**TG 16:0_38:0**

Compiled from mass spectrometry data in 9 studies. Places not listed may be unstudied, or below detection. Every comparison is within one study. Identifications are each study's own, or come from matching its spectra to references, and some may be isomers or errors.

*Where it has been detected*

blood plasma (Homo sapiens): 3 studies
umbilical cord blood plasma (Homo sapiens): 1 study
MCF-7 cells (Homo sapiens): 1 study
T-47D cells (Homo sapiens): 1 study
A549 cells (Homo sapiens): 1 study
bone marrow-derived macrophages (Mus musculus): 1 study
liver (Mus musculus): 1 study
white adipose tissue (Myotis lucifugus): 1 study

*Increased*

acetylated LDL preload vs untreated, in bone marrow-derived macrophages from male C57BL/6J mice: 8.2× (n=4)
TLR2 ligand (48 h) vs untreated, in bone marrow-derived macrophages from male C57BL/6J mice: 2.2× (n=4)
TLR3 ligand (48 h) vs untreated, in bone marrow-derived macrophages from male C57BL/6J mice: 23× (n=4)
TLR4 ligand (48 h) vs untreated, in bone marrow-derived macrophages from male C57BL/6J mice: 39× (n=4); this study has 5 more such comparisons
TLR2 ligand (24 h) vs untreated, in bone marrow-derived macrophages differentiated in culture from C57BL/6J mice: 2.3× (n=4)
TLR3 ligand (24 h) vs untreated, in bone marrow-derived macrophages differentiated in culture from C57BL/6J mice: 2.8× (n=4)
TLR4 ligand (24 h) vs untreated, in bone marrow-derived macrophages differentiated in culture from C57BL/6J mice: 4.2× (n=4)
TLR7 ligand (24 h) vs untreated, in bone marrow-derived macrophages differentiated in culture from C57BL/6J mice: 2.2× (n=4); this study has 6 more such comparisons
TLR2 ligand (48 h) vs untreated, in bone marrow-derived macrophages from C57BL/6J mice: 3.1× (n=4)
TLR3 ligand (48 h) vs untreated, in bone marrow-derived macrophages from C57BL/6J mice: 28× (n=4)
TLR4 ligand (48 h) vs untreated, in bone marrow-derived macrophages from C57BL/6J mice: 24× (n=4)
TLR7 ligand (48 h) vs untreated, in bone marrow-derived macrophages from C57BL/6J mice: 13× (n=4); this study has 2 more such comparisons
interferon-beta vs untreated, in bone marrow-derived macrophages from C57BL/6J mice, wild-type: 2× (n=4)
interferon-gamma vs untreated, in bone marrow-derived macrophages from C57BL/6J mice, wild-type: 1.6× (n=4)
TLR3 ligand vs untreated, in bone marrow-derived macrophages from C57BL/6J mice, wild-type: 12× (n=4)
TLR4 ligand vs untreated, in bone marrow-derived macrophages from C57BL/6J mice, wild-type: 10× (n=4); this study has 4 more such comparisons
giredestrant (1 nM, 7 days) vs DMSO, in human MCF-7 breast cancer cells: 1.9× (n=4)
palbociclib (200 nM, 7 days) vs DMSO, in human MCF-7 breast cancer cells: 2.3× (n=4)
giredestrant plus palbociclib (7 days) vs DMSO, in human MCF-7 breast cancer cells: 5.7× (n=4)

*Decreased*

doxycycline vs no doxycycline, luciferase construct, in human A549 lung cancer cells with doxycycline-inducible NRF2 shRNA and rescue construct: 1.7× (n=4)
giredestrant (1 nM, 7 days) vs DMSO, in human T-47D breast cancer cells: 2× (n=4)
palbociclib (200 nM, 7 days) vs DMSO, in human T-47D breast cancer cells: 1.6× (n=4)
giredestrant plus palbociclib (7 days) vs DMSO, in human T-47D breast cancer cells: 2.7× (n=4)